Title: Lysine-specific histone demethylase (KDM1A), Sus scrofa

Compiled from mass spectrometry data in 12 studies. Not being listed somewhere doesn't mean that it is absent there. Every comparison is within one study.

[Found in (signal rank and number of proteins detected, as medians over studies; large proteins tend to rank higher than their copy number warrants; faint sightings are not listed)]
- cerebrospinal fluid: rank 200 of 740 (1 study)
- endometrium: rank 1400 of 5100 (1 study)
- granulosa cells: rank 1400 of 3700 (2 studies, 870 to 2000)
- duodenum: rank 1500 of 3500 (1 study)
- stomach fundus: rank 1400 of 2400 (1 study)
- pancreatic ductal organoids: rank 2700 of 8300 (1 study)
- cecum: rank 2000 of 3500 (1 study)
- pituitary gland: rank 2800 of 6400 (1 study)
- distal colon: rank 2100 of 3200 (1 study)
- peripheral blood mononuclear cells: rank 2000 of 2800 (1 study)
- anterior pituitary cells: rank 3100 of 6400 (1 study)
- jejunum: rank 2300 of 3500 (1 study)
- lung: rank 3300 of 6100 (1 study)
- pancreas: rank 3700 of 6500 (2 studies, 3400 to 3900)